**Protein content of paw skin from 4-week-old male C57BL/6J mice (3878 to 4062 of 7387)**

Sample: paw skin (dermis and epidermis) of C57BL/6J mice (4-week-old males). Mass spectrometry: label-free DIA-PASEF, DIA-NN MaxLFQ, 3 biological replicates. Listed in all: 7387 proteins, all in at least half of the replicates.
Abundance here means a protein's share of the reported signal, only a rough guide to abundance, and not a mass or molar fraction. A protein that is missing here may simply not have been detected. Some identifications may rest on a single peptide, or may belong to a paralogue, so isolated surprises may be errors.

| rank | symbol | accession | name | abundance (ppm) | detected in |
| --- | --- | --- | --- | --- | --- |
| 3878 | Ppp1r12b | Q8BG95 | Protein phosphatase 1 regulatory subunit 12B | 17 | 3/3 |
| 3879 | Grhl1 | Q921D9 | Grainyhead-like protein 1 homolog | 17 | 3/3 |
| 3880 | Nbeal2 | Q6ZQA0 | Neurobeachin-like protein 2 | 17 | 3/3 |
| 3881 | Mfn1 | Q811U4 | Mitofusin-1 | 17 | 3/3 |
| 3882 | Yipf3 | Q3UDR8 | Protein YIPF3 | 17 | 3/3 |
| 3883 | Tmem205 | Q91XE8 | Transmembrane protein 205 | 17 | 3/3 |
| 3884 | Rbm26/Rbm27 | Q6NZN0 | RNA-binding protein 26 | 17 | 3/3 |
| 3885 | Inpp5b | Q8K337 | Type II inositol 1,4,5-trisphosphate 5-phosphatase | 17 | 3/3 |
| 3886 | Bmp2k | Q91Z96 | BMP-2-inducible protein kinase | 17 | 3/3 |
| 3887 | Sdr42e1 | Q9D665 | Short-chain dehydrogenase/reductase family 42E member 1 | 17 | 3/3 |
| 3888 | Phospho1 | Q8R2H9 | Phosphoethanolamine/phosphocholine phosphatase | 17 | 3/3 |
| 3889 | Slc15a1 | Q9JIP7 | Solute carrier family 15 member 1 | 17 | 3/3 |
| 3890 | Rxra | P28700 | Retinoic acid receptor RXR-alpha | 17 | 3/3 |
| 3891 | Dpp8 | Q80YA7 | Dipeptidyl peptidase 8 | 17 | 3/3 |
| 3892 | Prkca | P20444 | Protein kinase C alpha type | 17 | 3/3 |
| 3893 | Cnot2 | Q8C5L3 | CCR4-NOT transcription complex subunit 2 | 17 | 3/3 |
| 3894 | Ube2v2 | Q9D2M8 | Ubiquitin-conjugating enzyme E2 variant 2 | 17 | 3/3 |
| 3895 | Mix23 | Q8R3Q6 | Protein MIX23 | 17 | 3/3 |
| 3896 | Lyz2 | P08905 | Lysozyme C-2 | 17 | 3/3 |
| 3897 | Smpdl3b | P58242 | Acid sphingomyelinase-like phosphodiesterase 3b | 17 | 3/3 |
| 3898 | Dxo | O70348 | Decapping and exoribonuclease protein | 17 | 3/3 |
| 3899 | Rfc2 | Q9WUK4 | Replication factor C subunit 2 | 17 | 3/3 |
| 3900 | Rap2c | Q8BU31 | Ras-related protein Rap-2c | 17 | 3/3 |
| 3901 | Ciao1 | Q99KN2 | Probable cytosolic iron-sulfur protein assembly protein CIAO1 | 17 | 3/3 |
| 3902 | Acsl4 | Q9QUJ7 | Long-chain-fatty-acid--CoA ligase 4 | 17 | 3/3 |
| 3903 | Cisd2 | Q9CQB5 | CDGSH iron-sulfur domain-containing protein 2 | 17 | 3/3 |
| 3904 | Slc37a2 | Q9WU81 | Glucose-6-phosphate exchanger SLC37A2 | 17 | 3/3 |
| 3905 | Brix1 | Q9DCA5 | Ribosome biogenesis protein BRX1 homolog | 17 | 3/3 |
| 3906 | Ephb3 | P54754 | Ephrin type-B receptor 3 | 17 | 3/3 |
| 3907 | Ppfibp2 | O35711 | Liprin-beta-2 | 17 | 3/3 |
| 3908 | Sap30bp | Q02614 | SAP30-binding protein | 17 | 3/3 |
| 3909 | Mapk9 | Q9WTU6 | Mitogen-activated protein kinase 9 | 17 | 3/3 |
| 3910 | Csf2rb | P26955 | Cytokine receptor common subunit beta | 17 | 3/3 |
| 3911 | Tmem263 | Q9DAM7 | Transmembrane protein 263 | 17 | 3/3 |
| 3912 | Ppp3cb | P48453 | Serine/threonine-protein phosphatase 2B catalytic subunit beta isoform | 17 | 3/3 |
| 3913 | Plch2 | A2AP18 | 1-phosphatidylinositol 4,5-bisphosphate phosphodiesterase eta-2 | 17 | 3/3 |
| 3914 | Igfbp5 | Q07079 | Insulin-like growth factor-binding protein 5 | 17 | 3/3 |
| 3915 | Arhgef37 | A1IGU4 | Rho guanine nucleotide exchange factor 37 | 17 | 3/3 |
| 3916 | Akt2 | Q60823 | RAC-beta serine/threonine-protein kinase | 17 | 3/3 |
| 3917 | Gimap4 | Q99JY3 | GTPase IMAP family member 4 | 17 | 3/3 |
| 3918 | Snrnp27 | Q8K194 | U4/U6.U5 small nuclear ribonucleoprotein 27 kDa protein | 17 | 3/3 |
| 3919 | Wapl | Q65Z40 | Wings apart-like protein homolog | 17 | 3/3 |
| 3920 | Cdc123 | Q8CII2 | Translation initiation factor eIF2 assembly protein | 17 | 3/3 |
| 3921 | Gulp1 | Q8K2A1 | PTB domain-containing engulfment adapter protein 1 | 17 | 3/3 |
| 3922 | Selenoo | Q9DBC0 | Protein adenylyltransferase SelO, mitochondrial | 17 | 3/3 |
| 3923 | Fam83f | Q3UKU4 | Protein FAM83F | 17 | 3/3 |
| 3924 | Ccdc90b | Q8C3X2 | Coiled-coil domain-containing protein 90B, mitochondrial | 17 | 3/3 |
| 3925 | Rfc5 | Q9D0F6 | Replication factor C subunit 5 | 17 | 3/3 |
| 3926 | Itih5 | Q8BJD1 | Inter-alpha-trypsin inhibitor heavy chain H5 | 17 | 3/3 |
| 3927 | Bbs1 | Q3V3N7 | BBSome complex member BBS1 | 17 | 3/3 |
| 3928 | Upf2 | A2AT37 | Regulator of nonsense transcripts 2 | 17 | 3/3 |
| 3929 | Tmed3 | Q78IS1 | Transmembrane emp24 domain-containing protein 3 | 17 | 3/3 |
| 3930 | Zcchc8 | Q9CYA6 | Zinc finger CCHC domain-containing protein 8 | 17 | 3/3 |
| 3931 | Tfap2d | Q91ZK0 | Transcription factor AP-2-delta | 17 | 2/3 |
| 3932 | Crot | Q9DC50 | Peroxisomal carnitine O-octanoyltransferase | 17 | 3/3 |
| 3933 | Amfr | Q9R049 | E3 ubiquitin-protein ligase AMFR | 17 | 3/3 |
| 3934 | Osbpl8 | B9EJ86 | Oxysterol-binding protein-related protein 8 | 17 | 3/3 |
| 3935 | Utp4 | Q8R2N2 | U3 small nucleolar RNA-associated protein 4 homolog | 17 | 3/3 |
| 3936 | Cdk5 | P49615 | Cyclin-dependent kinase 5 | 17 | 3/3 |
| 3937 | Gstt2 | Q61133 | Glutathione S-transferase theta-2 | 17 | 3/3 |
| 3938 | Usp16 | Q99LG0 | Ubiquitin carboxyl-terminal hydrolase 16 | 17 | 3/3 |
| 3939 | Sik3 | Q6P4S6 | Serine/threonine-protein kinase SIK3 | 17 | 3/3 |
| 3940 | Arid1b | E9Q4N7 | AT-rich interactive domain-containing protein 1B | 17 | 3/3 |
| 3941 | Rbbp5 | Q8BX09 | Retinoblastoma-binding protein 5 | 17 | 3/3 |
| 3942 | Pank1/Pank2/Pank3 | Q8K4K6 | Pantothenate kinase 1 | 17 | 3/3 |
| 3943 | Enpep | P16406 | Glutamyl aminopeptidase | 17 | 3/3 |
| 3944 | Spast | Q9QYY8 | Spastin | 17 | 3/3 |
| 3945 | Timm17b | Q9Z0V7 | Mitochondrial import inner membrane translocase subunit Tim17-B | 17 | 3/3 |
| 3946 | Pom121 | Q8K3Z9 | Nuclear envelope pore membrane protein POM 121 | 17 | 3/3 |
| 3947 | Mgat2 | Q921V5 | Alpha-1,6-mannosyl-glycoprotein 2-beta-N-acetylglucosaminyltransferase | 17 | 3/3 |
| 3948 | Tmem160 | Q9D938 | Transmembrane protein 160 | 17 | 3/3 |
| 3949 | Yes1 | Q04736 | Tyrosine-protein kinase Yes | 17 | 3/3 |
| 3950 | Cnrip1 | Q5M8N0 | CB1 cannabinoid receptor-interacting protein 1 | 17 | 3/3 |
| 3951 | Csrp2 | P97314 | Cysteine and glycine-rich protein 2 | 17 | 3/3 |
| 3952 | Yif1b | Q9CX30 | Protein YIF1B | 17 | 3/3 |
| 3953 | Ppip5k2 | Q6ZQB6 | Inositol hexakisphosphate and diphosphoinositol-pentakisphosphate kinase 2 | 17 | 3/3 |
| 3954 | Ncdn | Q9Z0E0 | Neurochondrin | 17 | 3/3 |
| 3955 | Vkorc1l1 | Q6TEK5 | Vitamin K epoxide reductase complex subunit 1-like protein 1 | 17 | 3/3 |
| 3956 | Agap3 | Q8VHH5 | Arf-GAP with GTPase, ANK repeat and PH domain-containing protein 3 | 17 | 3/3 |
| 3957 | Rbm15 | Q0VBL3 | RNA-binding protein 15 | 17 | 3/3 |
| 3958 | Ube4a | E9Q735 | Ubiquitin conjugation factor E4 A | 17 | 3/3 |
| 3959 | Armh3 | Q6PD19 | Armadillo-like helical domain-containing protein 3 | 17 | 3/3 |
| 3960 | Smpd2 | O70572 | Sphingomyelin phosphodiesterase 2 | 17 | 3/3 |
| 3961 | Ddx56 | Q9D0R4 | Probable ATP-dependent RNA helicase DDX56 | 17 | 3/3 |
| 3962 | Dapl1 | Q9D757 | Death-associated protein-like 1 | 17 | 3/3 |
| 3963 | Sec22a | Q8BH47 | Vesicle-trafficking protein SEC22a | 17 | 3/3 |
| 3964 | Acot8 | P58137 | Acyl-coenzyme A thioesterase 8 | 17 | 3/3 |
| 3965 | Gcsh | Q91WK5 | Glycine cleavage system H protein, mitochondrial | 17 | 3/3 |
| 3966 | Rel | P15307 | Proto-oncogene c-Rel | 17 | 3/3 |
| 3967 | Ecsit | Q9QZH6 | Evolutionarily conserved signaling intermediate in Toll pathway, mitochondrial | 17 | 3/3 |
| 3968 | Commd10 | Q8JZY2 | COMM domain-containing protein 10 | 17 | 3/3 |
| 3969 | Las1l | A2BE28 | Ribosomal biogenesis protein LAS1L | 17 | 3/3 |
| 3970 | Rsrc2 | A2RTL5 | Arginine/serine-rich coiled-coil protein 2 | 17 | 3/3 |
| 3971 | Heatr5b | Q8C547 | HEAT repeat-containing protein 5B | 17 | 3/3 |
| 3972 | Fabp3 | P11404 | Fatty acid-binding protein, heart | 16 | 3/3 |
| 3973 | Tatdn1 | Q6P8M1 | Deoxyribonuclease TATDN1 | 16 | 3/3 |
| 3974 | Sidt2 | Q8CIF6 | SID1 transmembrane family member 2 | 16 | 3/3 |
| 3975 | Coq8b | Q566J8 | Atypical kinase COQ8B, mitochondrial | 16 | 3/3 |
| 3976 | Jmy | Q9QXM1 | Junction-mediating and -regulatory protein | 16 | 3/3 |
| 3977 | Tbc1d10b | Q8BHL3 | TBC1 domain family member 10B | 16 | 3/3 |
| 3978 | Galns | Q571E4 | N-acetylgalactosamine-6-sulfatase | 16 | 3/3 |
| 3979 | Chmp7 | Q8R1T1 | Charged multivesicular body protein 7 | 16 | 3/3 |
| 3980 | Chm | Q9QXG2 | Rab proteins geranylgeranyltransferase component A 1 | 16 | 3/3 |
| 3981 | Stx6 | Q9JKK1 | Syntaxin-6 | 16 | 3/3 |
| 3982 | Hmgn2 | P09602 | Non-histone chromosomal protein HMG-17 | 16 | 3/3 |
| 3983 | Saal1 | Q9D2C2 | Protein SAAL1 | 16 | 3/3 |
| 3984 | Ces1d | Q8VCT4 | Carboxylesterase 1D | 16 | 3/3 |
| 3985 | Ank1 | Q02357 | Ankyrin-1 | 16 | 3/3 |
| 3986 | Wdr48 | Q8BH57 | WD repeat-containing protein 48 | 16 | 3/3 |
| 3987 | Bcl2l1 | Q64373 | Bcl-2-like protein 1 | 16 | 3/3 |
| 3988 | Dvl1/Dvl2/Dvl3 | P51141 | Segment polarity protein dishevelled homolog DVL-1 | 16 | 3/3 |
| 3989 | S100a13 | P97352 | Protein S100-A13 | 16 | 3/3 |
| 3990 | Xpnpep2 | B1AVD1 | Xaa-Pro aminopeptidase 2 | 16 | 3/3 |
| 3991 | Aup1 | P70295 | Lipid droplet-regulating VLDL assembly factor AUP1 | 16 | 3/3 |
| 3992 | Arvcf | P98203 | Splicing regulator ARVCF | 16 | 3/3 |
| 3993 | Nit1 | Q8VDK1 | Deaminated glutathione amidase | 16 | 3/3 |
| 3994 | Adpgk | Q8VDL4 | ADP-dependent glucokinase | 16 | 3/3 |
| 3995 | Clic6 | Q8BHB9 | Chloride intracellular channel protein 6 | 16 | 3/3 |
| 3996 | Ddx41 | Q91VN6 | Probable ATP-dependent RNA helicase DDX41 | 16 | 3/3 |
| 3997 | Nelfcd | Q922L6 | Negative elongation factor D | 16 | 3/3 |
| 3998 | Sqstm1 | Q64337 | Sequestosome-1 | 16 | 3/3 |
| 3999 | Ankmy2 | Q3TPE9 | Ankyrin repeat and MYND domain-containing protein 2 | 16 | 3/3 |
| 4000 | F10 | O88947 | Coagulation factor X | 16 | 3/3 |
| 4001 | Zdhhc3 | Q8R173 | Palmitoyltransferase ZDHHC3 | 16 | 3/3 |
| 4002 | Rpia | P47968 | Ribose-5-phosphate isomerase | 16 | 3/3 |
| 4003 | Mrps28 | Q9CY16 | Small ribosomal subunit protein bS1m | 16 | 3/3 |
| 4004 | Vps39 | Q8R5L3 | Vam6/Vps39-like protein | 16 | 3/3 |
| 4005 | Zmiz1 | Q6P1E1 | Zinc finger MIZ domain-containing protein 1 | 16 | 3/3 |
| 4006 | Sqle | P52019 | Squalene monooxygenase | 16 | 3/3 |
| 4007 | Nrbp1 | Q99J45 | Nuclear receptor-binding protein | 16 | 3/3 |
| 4008 | Cwf19l1 | Q8CI33 | CWF19-like protein 1 | 16 | 3/3 |
| 4009 | Akr1c18 | Q8K023 | Aldo-keto reductase family 1 member C18 | 16 | 3/3 |
| 4010 | Hpf1 | Q8CFE2 | Histone PARylation factor 1 | 16 | 3/3 |
| 4011 | Ccdc86 | Q9JJ89 | Coiled-coil domain-containing protein 86 | 16 | 3/3 |
| 4012 | Tex10 | Q3URQ0 | Testis-expressed protein 10 | 16 | 3/3 |
| 4013 | Akr1b7 | P21300 | Aldo-keto reductase family 1 member B7 | 16 | 3/3 |
| 4014 | Dido1 | Q8C9B9 | Death-inducer obliterator 1 | 16 | 3/3 |
| 4015 | Plod3 | Q9R0E1 | Multifunctional procollagen lysine hydroxylase and glycosyltransferase LH3 | 16 | 3/3 |
| 4016 | Stx18 | Q8VDS8 | Syntaxin-18 | 16 | 3/3 |
| 4017 | Tmem41b | Q8K1A5 | Transmembrane protein 41B | 16 | 3/3 |
| 4018 | Ppox | P51175 | Protoporphyrinogen oxidase | 16 | 3/3 |
| 4019 | Mrrf | Q9D6S7 | Ribosome-recycling factor, mitochondrial | 16 | 3/3 |
| 4020 | Tbc1d9b | Q5SVR0 | TBC1 domain family member 9B | 16 | 3/3 |
| 4021 | Il36a | Q9JLA2 | Interleukin-36 alpha | 16 | 3/3 |
| 4022 | Kti12 | Q9D1R2 | Protein KTI12 homolog | 16 | 3/3 |
| 4023 | Gjb2 | Q00977 | Gap junction beta-2 protein | 16 | 3/3 |
| 4024 | Aspa | Q8R3P0 | Aspartoacylase | 16 | 3/3 |
| 4025 | Kank3 | Q9Z1P7 | KN motif and ankyrin repeat domain-containing protein 3 | 16 | 3/3 |
| 4026 | Mafg/Mafk | O54790 | Transcription factor MafG | 16 | 3/3 |
| 4027 | Eogt | Q8BYW9 | EGF domain-specific O-linked N-acetylglucosamine transferase | 16 | 3/3 |
| 4028 | Lars2 | Q8VDC0 | Probable leucine--tRNA ligase, mitochondrial | 16 | 3/3 |
| 4029 | Ints9 | Q8K114 | Integrator complex subunit 9 | 16 | 3/3 |
| 4030 | Mrpl4 | Q9DCU6 | Large ribosomal subunit protein uL4m | 16 | 3/3 |
| 4031 | Pdpk1 | Q9Z2A0 | 3-phosphoinositide-dependent protein kinase 1 | 16 | 3/3 |
| 4032 | Rapgefl1 | Q68EF8 | Rap guanine nucleotide exchange factor-like 1 | 16 | 3/3 |
| 4033 | Phf6 | Q9D4J7 | PHD finger protein 6 | 16 | 3/3 |
| 4034 | Ptk2 | P34152 | Focal adhesion kinase 1 | 16 | 3/3 |
| 4035 | Vwa8 | Q8CC88 | von Willebrand factor A domain-containing protein 8 | 16 | 3/3 |
| 4036 | Synrg | Q5SV85 | Synergin gamma | 16 | 3/3 |
| 4037 | Serpina3m | Q03734 | Serine protease inhibitor A3M | 16 | 3/3 |
| 4038 | Sfr1 | Q8BP27 | Swi5-dependent recombination DNA repair protein 1 homolog | 16 | 3/3 |
| 4039 | Armc8 | Q9DBR3 | Armadillo repeat-containing protein 8 | 16 | 3/3 |
| 4040 | Prrx1 | P63013 | Paired mesoderm homeobox protein 1 | 16 | 3/3 |
| 4041 | Dapk3 | O54784 | Death-associated protein kinase 3 | 16 | 3/3 |
| 4042 | Tgoln1 | Q62313 | Trans-Golgi network integral membrane protein 1 | 16 | 3/3 |
| 4043 | Nle1 | Q8VEJ4 | Notchless protein homolog 1 | 16 | 3/3 |
| 4044 | Ythdc1 | E9Q5K9 | YTH domain-containing protein 1 | 16 | 3/3 |
| 4045 | Ikbkb | O88351 | Inhibitor of nuclear factor kappa-B kinase subunit beta | 16 | 3/3 |
| 4046 | Otulin | Q3UCV8 | Ubiquitin thioesterase otulin | 16 | 3/3 |
| 4047 | Cgnl1 | Q6AW69 | Cingulin-like protein 1 | 16 | 3/3 |
| 4048 | Myo1g | Q5SUA5 | Unconventional myosin-Ig | 16 | 3/3 |
| 4049 | Adss1 | P28650 | Adenylosuccinate synthetase isozyme 1 | 16 | 3/3 |
| 4050 | Pdk1 | Q8BFP9 | [Pyruvate dehydrogenase (acetyl-transferring)] kinase isozyme 1, mitochondrial | 16 | 3/3 |
| 4051 | Ddx27 | Q921N6 | Probable ATP-dependent RNA helicase DDX27 | 16 | 3/3 |
| 4052 | Clpb | Q60649 | Mitochondrial disaggregase | 16 | 3/3 |
| 4053 | Ppp1r12c | Q3UMT1 | Protein phosphatase 1 regulatory subunit 12C | 16 | 3/3 |
| 4054 | Bcas2 | Q9D287 | Pre-mRNA-splicing factor SPF27 | 16 | 3/3 |
| 4055 | Fxyd2 | Q04646 | Sodium/potassium-transporting ATPase subunit gamma | 16 | 3/3 |
| 4056 | Kif1c | O35071 | Kinesin-like protein KIF1C | 16 | 3/3 |
| 4057 | Aaas | P58742 | Aladin | 16 | 3/3 |
| 4058 | Adck1 | Q9D0L4 | AarF domain-containing protein kinase 1 | 16 | 3/3 |
| 4059 | Fam234a | Q8C0Z1 | Protein FAM234A | 16 | 3/3 |
| 4060 | Pik3r4 | Q8VD65 | Phosphoinositide 3-kinase regulatory subunit 4 | 16 | 3/3 |
| 4061 | Hebp1 | Q9R257 | Heme-binding protein 1 | 16 | 3/3 |
| 4062 | Tep1 | P97499 | Telomerase protein component 1 | 16 | 3/3 |